UBE2L3 (E2 ubiquitin-conjugating enzyme), Felis catus

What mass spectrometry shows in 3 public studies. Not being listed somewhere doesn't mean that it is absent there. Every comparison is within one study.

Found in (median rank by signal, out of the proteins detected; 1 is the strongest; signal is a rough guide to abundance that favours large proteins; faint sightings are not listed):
skeletal muscle [rank 610 of 2100 (1 study)]
connective tissue [rank 600 of 1800 (1 study)]
oocytes [rank 860 of 3200 (1 study)]
blood serum [rank 1000 of 1600 (1 study)]